Canis lupus Peptidylprolyl isomerase (FKBP4) [E2QWF5]

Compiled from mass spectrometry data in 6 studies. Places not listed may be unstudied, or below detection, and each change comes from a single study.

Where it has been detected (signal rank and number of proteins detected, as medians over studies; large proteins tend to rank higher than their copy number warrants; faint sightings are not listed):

* SI-6 cells (Canis lupus familiaris with Influenza A virus)	#350 of 1300 (1 study)
* endothelial colony-forming cells	#920 of 7200 (1 study)
* MDCK cells (Canis lupus familiaris with Influenza A virus)	#470 of 1300 (1 study)
* mammary tumor	#610 of 2000 (1 study)

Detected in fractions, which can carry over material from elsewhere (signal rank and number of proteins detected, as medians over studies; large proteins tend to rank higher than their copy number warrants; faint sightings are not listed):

* dog uterine stromal cells, extracellular vesicles	#480 of 2200 (1 study)
* distal colon, mucus	#920 of 3600 (1 study)
* duodenum, mucus	#990 of 3300 (1 study)
* jejunum, mucus	#1000 of 3500 (1 study)

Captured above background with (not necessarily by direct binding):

* Pals1-APEX2-EGFP with H2O2 (0 min) vs no-peroxide control — streptavidin pull-downs of APEX2 proximity-labelled proteins from MDCK-II cells — 12× (n=3)